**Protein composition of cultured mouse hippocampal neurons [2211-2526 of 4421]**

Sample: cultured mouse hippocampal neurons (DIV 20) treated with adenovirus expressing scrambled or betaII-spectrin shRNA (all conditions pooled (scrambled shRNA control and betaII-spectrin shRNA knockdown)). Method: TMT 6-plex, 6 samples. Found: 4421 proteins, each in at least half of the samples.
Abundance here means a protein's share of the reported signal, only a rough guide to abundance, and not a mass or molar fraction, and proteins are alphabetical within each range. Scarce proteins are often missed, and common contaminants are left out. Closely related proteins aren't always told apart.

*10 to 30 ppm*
- Abcf3 – ATP-binding cassette sub-family F member 3 [Q8K268]
- Abhd16a – Phosphatidylserine lipase ABHD16A [Q9Z1Q2]
- Acadm – Medium-chain specific acyl-CoA dehydrogenase, mitochondrial [P45952]
- Acp6 – Lysophosphatidic acid phosphatase type 6 [Q8BP40]
- Acsl3 – Fatty acid CoA ligase Acsl3 [Q9CZW4]
- Acyp1 – Acylphosphatase-1 [P56376]
- Adk – Adenosine kinase [P55264]
- Adpgk – ADP-dependent glucokinase [Q8VDL4]
- Adprs – ADP-ribosylhydrolase ARH3 [Q8CG72]
- Afap1 – Actin filament-associated protein 1 [Q80YS6]
- Agap1 – Arf-GAP with GTPase, ANK repeat and PH domain-containing protein 1 [Q8BXK8]
- Akt3 – RAC-gamma serine/threonine-protein kinase [Q9WUA6]
- Aldh4a1 – Delta-1-pyrroline-5-carboxylate dehydrogenase, mitochondrial [Q8CHT0]
- Ankmy2 – Ankyrin repeat and MYND domain-containing protein 2 [Q3TPE9]
- Anxa3 – Annexin A3 [O35639]
- Ap1s1 – AP-1 complex subunit sigma-1A [P61967]
- Apoo – MICOS complex subunit Mic26 [Q9DCZ4]
- Araf – Serine/threonine-protein kinase A-Raf [P04627]
- Arfgef2 – Brefeldin A-inhibited guanine nucleotide-exchange protein 2 [A2A5R2]
- Arhgap23 – Rho GTPase-activating protein 23 [Q69ZH9]
- Arhgap32 – Rho GTPase-activating protein 32 [Q811P8]
- Arhgef9 – Rho guanine nucleotide exchange factor 9 [Q3UTH8]
- Arl6ip1 – ADP-ribosylation factor-like protein 6-interacting protein 1 [Q9JKW0]
- Armc8 – Armadillo repeat-containing protein 8 [Q9DBR3]
- Arvcf – Splicing regulator ARVCF [P98203]
- Aspscr1 – Tether containing UBX domain for GLUT4 [Q8VBT9]
- Avl9 – Late secretory pathway protein AVL9 homolog [Q80U56]
- Bag2 – BAG family molecular chaperone regulator 2 [Q91YN9]
- Bcar1 – Breast cancer anti-estrogen resistance protein 1 [Q61140]
- Bcr – Breakpoint cluster region protein [Q6PAJ1]
- Bcs1l – Mitochondrial chaperone BCS1 [Q9CZP5]
- Bmerb1 – bMERB domain-containing protein 1 [Q8R1Y2]
- Borcs5 – BLOC-1-related complex subunit 5 [Q9D920]
- Cacnb2 – Voltage-dependent L-type calcium channel subunit beta-2 [Q8CC27]
- Cacnb3 – Voltage-dependent L-type calcium channel subunit beta-3 [P54285]
- Cbx1 – Chromobox protein homolog 1 [P83917]
- Cbx5 – Chromobox protein homolog 5 [Q61686]
- Cc2d1a – Coiled-coil and C2 domain-containing protein 1A [Q8K1A6]
- Ccdc177 – Coiled-coil domain-containing protein 177 [Q3UHB8]
- Ccdc93 – Coiled-coil domain-containing protein 93 [Q7TQK5]
- Cdkn1b – Cyclin-dependent kinase inhibitor 1B [P46414]
- Chkb – Choline/ethanolamine kinase [O55229]
- Chm – Rab proteins geranylgeranyltransferase component A 1 [Q9QXG2]
- Chmp3 – Charged multivesicular body protein 3 [Q9CQ10]
- Chmp4b – Charged multivesicular body protein 4b [Q9D8B3]
- Clip3 – CAP-Gly domain-containing linker protein 3 [B9EHT4]
- Cluh – Clustered mitochondria protein homolog [Q5SW19]
- Cmip – C-Maf-inducing protein [Q9D486]
- Coq5 – 2-methoxy-6-polyprenyl-1,4-benzoquinol methylase, mitochondrial [Q9CXI0]
- Coro7 – Coronin-7 [Q9D2V7]
- Cox6a1 – Cytochrome c oxidase subunit 6A1, mitochondrial [P43024]
- Cox7a2l – Cytochrome c oxidase subunit 7A2-like, mitochondrial [Q61387]
- Cpne1 – Copine-1 [Q8C166]
- Cryzl1 – Quinone oxidoreductase-like protein 1 [Q921W4]
- Csk – Tyrosine-protein kinase CSK [P41241]
- Cx3cl1 – Fractalkine [O35188]
- Cyb5r4 – Cytochrome b5 reductase 4 [Q3TDX8]
- Cyth3 – Cytohesin-3 [O08967]
- Dab2ip – Disabled homolog 2-interacting protein [Q3UHC7]
- Ddx42 – ATP-dependent RNA helicase DDX42 [Q810A7]
- Denr – Density-regulated protein [Q9CQJ6]
- Dhx30 – ATP-dependent RNA helicase DHX30 [Q99PU8]
- Diaph2 – Protein diaphanous homolog 2 [O70566]
- Dock4 – Dedicator of cytokinesis protein 4 [P59764]
- Edc4 – Enhancer of mRNA-decapping protein 4 [Q3UJB9]
- Eef1e1 – Eukaryotic translation elongation factor 1 epsilon-1 [Q9D1M4]
- Efr3b – Protein EFR3 homolog B [Q6ZQ18]
- Eif2b3 – NTP_transferase domain-containing protein [B1AUN2]
- Elfn2 – Protein phosphatase 1 regulatory subunit 29 [Q68FM6]
- Eloc – Elongin-C [P83940]
- Emd – Emerin [O08579]
- Eny2 – Transcription and mRNA export factor ENY2 [Q9JIX0]
- Ephb2 – Ephrin type-B receptor 2 [P54763]
- Erbb4 – Receptor tyrosine-protein kinase erbB-4 [Q61527]
- Eri3 – ERI1 exoribonuclease 3 [Q8C460]
- Ermp1 – Endoplasmic reticulum metallopeptidase 1 [Q3UVK0]
- Fads2 – Acyl-CoA 6-desaturase [Q9Z0R9]
- Faf1 – FAS-associated factor 1 [P54731]
- Faim2 – Protein lifeguard 2 [Q8K097]
- Fam171a1 – Family with sequence similarity 171, member A1 [A2ATK9]
- Fbxl16 – F-box/LRR-repeat protein 16 [A2RT62]
- Fbxo41 – F-box only protein 41 [Q6NS60]
- Fdft1 – Squalene synthase [P53798]
- Fgd4 – FYVE, RhoGEF and PH domain-containing protein 4 [Q91ZT5]
- Fkbp2 – Peptidyl-prolyl cis-trans isomerase FKBP2 [P45878]
- Flad1 – FAD synthase [Q8R123]
- Flii – Protein flightless-1 homolog [Q9JJ28]
- Frrs1l – DOMON domain-containing protein FRRS1L [B1AXV0]
- Fxr1 – RNA-binding protein FXR1 [Q61584]
- Gabarap – Gamma-aminobutyric acid receptor-associated protein [Q9DCD6]
- Gadd45gip1 – Large ribosomal subunit protein mL64 [Q9CR59]
- Gatb – Glutamyl-tRNA(Gln) amidotransferase subunit B, mitochondrial [Q99JT1]
- Gatd1 – Glutamine amidotransferase-like class 1 domain-containing protein 1 [Q8BFQ8]
- Gcdh – Glutaryl-CoA dehydrogenase, mitochondrial [Q60759]
- Gcn1 – Stalled ribosome sensor GCN1 [E9PVA8]
- Gga1 – ADP-ribosylation factor-binding protein GGA1 [Q8R0H9]
- Ggps1 – Geranylgeranyl pyrophosphate synthase [Q9WTN0]
- Gipc1 – PDZ domain-containing protein GIPC1 [Q9Z0G0]
- Gmppb – Mannose-1-phosphate guanylyltransferase catalytic subunit beta [Q8BTZ7]
- Gnat3 – Guanine nucleotide-binding protein G(t) subunit alpha-3 [Q3V3I2]
- Gng3 – Guanine nucleotide-binding protein G(I)/G(S)/G(O) subunit gamma-3 [P63216]
- Golm2 – Protein GOLM2 [Q6P2L7]
- Gpd1 – Glycerol-3-phosphate dehydrogenase [NAD(+)], cytoplasmic [P13707]
- Grin2b – Glutamate receptor ionotropic, NMDA 2B [Q01097]
- Grip1 – Glutamate receptor-interacting protein 1 [Q925T6]
- Hars2 – Histidine--tRNA ligase, mitochondrial [Q99KK9]
- Hdac4 – Histone deacetylase 4 [Q6NZM9]
- Hint2 – Adenosine 5'-monophosphoramidase HINT2 [Q9D0S9]
- Hint3 – Adenosine 5'-monophosphoramidase HINT3 [Q9CPS6]
- Hnrnpc – Heterogeneous nuclear ribonucleoproteins C1/C2 [Q9Z204]
- Hnrnph3 – Heterogeneous nuclear ribonucleoprotein H3 [D3Z3N4]
- Homer2 – Homer protein homolog 2 [Q9QWW1]
- Hsd17b7 – 3-keto-steroid reductase/17-beta-hydroxysteroid dehydrogenase 7 [O88736]
- Hspa13 – Heat shock 70 kDa protein 13 [Q8BM72]
- Ica1 – Islet cell autoantigen 1 [P97411]
- Ids – Iduronate 2-sulfatase [Q08890]
- Inpp5a – Inositol polyphosphate-5-phosphatase A [Q7TNC9]
- Islr2 – Immunoglobulin superfamily containing leucine-rich repeat protein 2 [Q5RKR3]
- Itpka – Inositol-trisphosphate 3-kinase A [Q8R071]
- Kbtbd11 – Kelch repeat and BTB domain-containing protein 11 [Q8BNW9]
- Kcna1 – Potassium voltage-gated channel subfamily A member 1 [P16388]
- Kcna4 – Potassium voltage-gated channel subfamily A member 4 [Q61423]
- Kcna6 – Potassium voltage-gated channel subfamily A member 6 [Q61923]
- Kcnip2 – A-type potassium channel modulatory protein KCNIP2 [Q9JJ69]
- Lgalsl – Galectin-related protein [Q8VED9]
- Lmtk3 – Serine/threonine-protein kinase LMTK3 [Q5XJV6]
- Luc7l – Putative RNA-binding protein Luc7-like 1 [Q9CYI4]
- Lxn – Latexin [P70202]
- Lzic – Protein LZIC [Q8K3C3]
- Maged1 – Melanoma-associated antigen D1 [Q9QYH6]
- Matk – Megakaryocyte-associated tyrosine-protein kinase [P41242]
- Mcrip1 – Mapk-regulated corepressor-interacting protein 1 [Q3UGS4]
- Megf9 – Multiple epidermal growth factor-like domains protein 9 [Q8BH27]
- Mgll – Monoglyceride lipase [O35678]
- Mien1 – Migration and invasion enhancer 1 [Q9CQ86]
- Mlst8 – Target of rapamycin complex subunit LST8 [Q9DCJ1]
- Mmgt1 – ER membrane protein complex subunit 5 [Q8K273]
- Mogs – Mannosyl-oligosaccharide glucosidase [Q80UM7]
- Mpp3 – MAGUK p55 subfamily member 3 [O88910]
- Mrpl16 – Large ribosomal subunit protein uL16m [Q99N93]
- Mrpl19 – Large ribosomal subunit protein bL19m [Q9D338]
- Mrpl24 – Large ribosomal subunit protein uL24m [Q9CQ06]
- Mrpl41 – Large ribosomal subunit protein mL41 [Q9CQN7]
- Mrpl54 – Large ribosomal subunit protein mL54 [Q9CPW3]
- Mrpl58 – Large ribosomal subunit protein mL62 [Q8R035]
- Mrpl9 – Large ribosomal subunit protein bL9m [Q99N94]
- Mrps23 – Small ribosomal subunit protein mS23 [Q8VE22]
- Mrps28 – Small ribosomal subunit protein bS1m [Q9CY16]
- Mrps30 – Large ribosomal subunit protein mL65 [Q9D0G0]
- Mrps33 – Small ribosomal subunit protein mS33 [Q9D2R8]
- Mrps34 – Small ribosomal subunit protein mS34 [Q9JIK9]
- Mrps5 – Small ribosomal subunit protein uS5m [Q99N87]
- Mrps6 – Small ribosomal subunit protein bS6m [P58064]
- Mtfp1 – Mitochondrial fission process protein 1 [Q9CRB8]
- Mtif2 – Translation initiation factor IF-2, mitochondrial [Q91YJ5]
- Mtmr1 – Phosphatidylinositol-3-phosphate phosphatase MTMR1 [Q9Z2C4]
- Mtnd4 – NADH-ubiquinone oxidoreductase chain 4 [P03911]
- Mvd – Diphosphomevalonate decarboxylase [Q99JF5]
- Mycbp – c-Myc-binding protein [Q9EQS3]
- Naa35 – N-alpha-acetyltransferase 35, NatC auxiliary subunit [Q6PHQ8]
- Naa50 – N-alpha-acetyltransferase 50 [Q6PGB6]
- Nbas – Neuroblastoma-amplified sequence [E9Q411]
- Ncbp1 – Nuclear cap-binding protein subunit 1 [Q3UYV9]
- Ncoa7 – Nuclear receptor coactivator 7 [Q6DFV7]
- Ndufb11 – NADH dehydrogenase [ubiquinone] 1 beta subcomplex subunit 11, mitochondrial [O09111]
- Nemf – Ribosome quality control complex subunit NEMF [Q8CCP0]
- Ngef – Ephexin-1 [Q8CHT1]
- Nipsnap3b – Protein NipSnap homolog 3B [Q9CQE1]
- Nlgn2 – Neuroligin-2 [Q69ZK9]
- Nmral1 – NmrA-like family domain-containing protein 1 [Q8K2T1]
- Nsg2 – Neuronal vesicle trafficking-associated protein 2 [P47759]
- Nsmf – NMDA receptor synaptonuclear signaling and neuronal migration factor [Q99NF2]
- Nudt21 – Cleavage and polyadenylation specificity factor subunit 5 [Q9CQF3]
- Nudt9 – ADP-ribose pyrophosphatase, mitochondrial [Q8BVU5]
- Pabpn1 – Polyadenylate-binding protein 2 [Q8CCS6]
- Palmd – Palmdelphin [Q9JHU2]
- Papss1 – Bifunctional 3'-phosphoadenosine 5'-phosphosulfate synthase 1 [Q60967]
- Pbdc1 – Protein PBDC1 [Q9D0B6]
- Pcbp3 – Poly(rC)-binding protein 3 [P57722]
- Pcdhac2 – Protocadherin alpha C2 [Q91Y09]
- Pck2 – Phosphoenolpyruvate carboxykinase [GTP], mitochondrial [Q8BH04]
- Pcsk1 – Neuroendocrine convertase 1 [P63239]
- Pcsk2 – Neuroendocrine convertase 2 [P21661]
- Pdcd10 – Programmed cell death protein 10 [Q8VE70]
- Pkp4 – Plakophilin-4 [Q68FH0]
- Plch2 – 1-phosphatidylinositol 4,5-bisphosphate phosphodiesterase eta-2 [A2AP18]
- Plppr2 – Phospholipid phosphatase-related protein type 2 [Q8VCY8]
- Pnpla8 – Calcium-independent phospholipase A2-gamma [Q8K1N1]
- Poldip2 – Polymerase delta-interacting protein 2 [Q91VA6]
- Ppil1 – Peptidyl-prolyl cis-trans isomerase-like 1 [Q9D0W5]
- Ppp1r12c – Protein phosphatase 1 regulatory subunit 12C [Q3UMT1]
- Ppp1r13b – Apoptosis-stimulating of p53 protein 1 [Q62415]
- Ppp1r1a – Protein phosphatase 1 regulatory subunit 1A [Q9ERT9]
- Ppp1r1b – Protein phosphatase 1 regulatory subunit 1B [Q60829]
- Prdx4 – Peroxiredoxin-4 [O08807]
- Prmt8 – Protein arginine N-methyltransferase 8 [Q6PAK3]
- Prr36 – DUF4596 domain-containing protein [E9PV26]
- Prrc1 – Protein PRRC1 [Q3UPH1]
- Prune2 – Protein prune homolog 2 [Q52KR3]
- Ptprn – Receptor-type tyrosine-protein phosphatase-like N [Q60673]
- Pum1 – Pumilio homolog 1 [Q80U78]
- Pvalb – Parvalbumin alpha [P32848]
- Pym1 – Partner of Y14 and mago [Q8CHP5]
- Rab33a – Ras-related protein Rab-33A [P97950]
- Rab3b – Ras-related protein Rab-3B [Q9CZT8]
- Rab4a – Ras-related protein Rab-4A [P56371]
- Rab8b – Ras-related protein Rab-8B [P61028]
- Rac3 – Ras-related C3 botulinum toxin substrate 3 [P60764]
- Ralbp1 – RalA-binding protein 1 [Q62172]
- Rangap1 – Ran GTPase-activating protein 1 [P46061]
- Rars2 – Probable arginine--tRNA ligase, mitochondrial [Q3U186]
- Rbm25 – RNA-binding protein 25 [B2RY56]
- Rbm39 – RNA-binding protein 39 [Q8VH51]
- Reps2 – RalBP1-associated Eps domain-containing protein 2 [Q80XA6]
- Rftn1 – Raftlin [Q6A0D4]
- Rnh1 – Ribonuclease inhibitor [Q91VI7]
- Rpl36 – Large ribosomal subunit protein eL36 [P47964]
- Rps27l – Small ribosomal subunit protein eS27-like [Q6ZWY3]
- Rps6ka5 – Ribosomal protein S6 kinase alpha-5 [Q8C050]
- Rptor – Regulatory-associated protein of mTOR [Q8K4Q0]
- Rragc – Ras-related GTP-binding protein C [Q99K70]
- Rtn4ip1 – NAD(P)H oxidoreductase RTN4IP1, mitochondrial [Q924D0]
- Sae1 – SUMO-activating enzyme subunit 1 [Q9R1T2]
- Sarnp – SAP domain-containing ribonucleoprotein [Q9D1J3]
- Scamp3 – Secretory carrier-associated membrane protein 3 [O35609]
- Scpep1 – Retinoid-inducible serine carboxypeptidase [Q920A5]
- Scyl2 – SCY1-like protein 2 [Q8CFE4]
- Sdcbp – Syntenin-1 [O08992]
- Sdf4 – 45 kDa calcium-binding protein [Q61112]
- Sdhaf2 – Succinate dehydrogenase assembly factor 2, mitochondrial [Q8C6I2]
- Sec23ip – SEC23-interacting protein [Q6NZC7]
- Sel1l – Protein sel-1 homolog 1 [Q9Z2G6]
- Selenof – Selenoprotein F [Q9ERR7]
- Septin2 – Septin-2 [P42208]
- Serpinb6 – Serpin B6 [Q60854]
- Setd7 – Histone-lysine N-methyltransferase SETD7 [Q8VHL1]
- Sf3a3 – Splicing factor 3A subunit 3 [Q9D554]
- Sf3b1 – Splicing factor 3B subunit 1 [Q99NB9]
- Sf3b3 – Splicing factor 3B subunit 3 [Q921M3]
- Sfxn5 – Sideroflexin-5 [Q925N0]
- Sh2b1 – SH2B adapter protein 1 [Q91ZM2]
- Shank2 – SH3 and multiple ankyrin repeat domains protein 2 [Q80Z38]
- Shisa7 – Protein shisa-7 [Q8C3Q5]
- Shmt2 – Serine hydroxymethyltransferase, mitochondrial [Q9CZN7]
- Sirt2 – NAD-dependent protein deacetylase sirtuin-2 [Q8VDQ8]
- Slc30a1 – Proton-coupled zinc antiporter SLC30A1 [Q60738]
- Slc39a6 – Zinc transporter ZIP6 [Q8C145]
- Slc9a6 – Sodium/hydrogen exchanger 6 [A1L3P4]
- Smpd1 – Sphingomyelin phosphodiesterase [Q04519]
- Snf8 – Vacuolar-sorting protein SNF8 [Q9CZ28]
- Snph – Syntaphilin [Q80U23]
- Snrpd3 – Small nuclear ribonucleoprotein Sm D3 [P62320]
- Snx16 – Sorting nexin-16 [Q8C080]
- Sos1 – Son of sevenless homolog 1 [Q62245]
- Sparcl1 – SPARC-like protein 1 [P70663]
- Spcs1 – Signal peptidase complex subunit 1 [Q9D958]
- Specc1 – Cytospin-B [Q5SXY1]
- Specc1l – Cytospin-A [Q2KN98]
- Spryd4 – SPRY domain-containing protein 4 [Q91WK1]
- Sptb – Spectrin beta chain, erythrocytic [P15508]
- Sqle – Squalene monooxygenase [P52019]
- Srsf5 – Serine/arginine-rich splicing factor 5 [O35326]
- Sst – Somatostatin [P60041]
- Stambp – STAM-binding protein [Q9CQ26]
- Stk25 – Serine/threonine-protein kinase 25 [Q9Z2W1]
- Synpo – Synaptopodin [Q8CC35]
- Syt5 – Synaptotagmin-5 [Q9R0N5]
- Syt7 – Synaptotagmin-7 [Q9R0N7]
- Syvn1 – E3 ubiquitin-protein ligase synoviolin [Q9DBY1]
- Taok2 – Serine/threonine-protein kinase TAO2 [Q6ZQ29]
- Tapt1 – Transmembrane anterior posterior transformation protein 1 [Q4VBD2]
- Tbc1d13 – TBC1 domain family member 13 [Q8R3D1]
- Tbcd – Tubulin-specific chaperone D [Q8BYA0]
- Tcea1 – Transcription elongation factor A protein 1 [P10711]
- Tcp11l1 – T-complex protein 11-like protein 1 [Q8BTG3]
- Tenm1 – Teneurin-1 [Q9WTS4]
- Thrap3 – Thyroid hormone receptor-associated protein 3 [Q569Z6]
- Thyn1 – Thymocyte nuclear protein 1 [Q91YJ3]
- Tigar – Fructose-2,6-bisphosphatase TIGAR [Q8BZA9]
- Timp2 – Metalloproteinase inhibitor 2 [P25785]
- Tm9sf3 – Transmembrane 9 superfamily member 3 [Q9ET30]
- Tmod1 – Tropomodulin-1 [P49813]
- Tmx3 – Protein disulfide-isomerase TMX3 [Q8BXZ1]
- Tnpo2 – Transportin-2 [Q99LG2]
- Trappc9 – Trafficking protein particle complex subunit 9 [Q3U0M1]
- Trip11 – GRIP domain-containing protein [E9Q512]
- Trpv2 – Transient receptor potential cation channel subfamily V member 2 [Q9WTR1]
- Tsc2 – Tuberin [Q61037]
- Tsc22d1 – TSC22 domain family protein 1 [P62500]
- Tusc3 – Dolichyl-diphosphooligosaccharide--protein glycosyltransferase subunit TUSC3 [Q8BTV1]
- Txn2 – Thioredoxin, mitochondrial [P97493]
- Txndc5 – Thioredoxin domain-containing protein 5 [Q91W90]
- Uap1 – UDP-N-acetylhexosamine pyrophosphorylase [Q91YN5]
- Uba5 – Ubiquitin-like modifier-activating enzyme 5 [Q8VE47]
- Ube2g1 – Ubiquitin-conjugating enzyme E2 G1 [P62254]
- Ube2j1 – Ubiquitin-conjugating enzyme E2 J1 [Q9JJZ4]
- Ube4a – Ubiquitin conjugation factor E4 A [E9Q735]
- Ubxn1 – UBX domain-containing protein 1 [Q922Y1]
- Uchl5 – Ubiquitin carboxyl-terminal hydrolase isozyme L5 [Q9WUP7]
- Uqcr10 – Cytochrome b-c1 complex subunit 9 [Q8R1I1]
- Usp10 – Ubiquitin carboxyl-terminal hydrolase 10 [P52479]
- Usp11 – Ubiquitin carboxyl-terminal hydrolase 11 [Q99K46]
- Usp4 – Ubiquitin carboxyl-terminal hydrolase 4 [P35123]
- Vasp – Vasodilator-stimulated phosphoprotein [P70460]
- Vcpip1 – Deubiquitinating protein VCPIP1 [Q8CDG3]
- Vipas39 – Spermatogenesis-defective protein 39 homolog [Q8BGQ1]
- Vps13a – Intermembrane lipid transfer protein VPS13A [Q5H8C4]
- Vwa8 – von Willebrand factor A domain-containing protein 8 [Q8CC88]
- Washc2 – WASH complex subunit 2 [Q6PGL7]
- Wdfy3 – WD repeat and FYVE domain-containing protein 3 [Q6VNB8]
- Wdr44 – WD repeat-containing protein 44 [Q6NVE8]
- Wdr45b – WD repeat domain phosphoinositide-interacting protein 3 [Q9CR39]
- Wdr77 – Methylosome protein WDR77 [Q99J09]
- Xpo7 – Exportin-7 [Q9EPK7]
- Zc3h4 – Zinc finger CCCH domain-containing protein 4 [Q6ZPZ3]
- Zdhhc5 – Palmitoyltransferase ZDHHC5 [Q8VDZ4]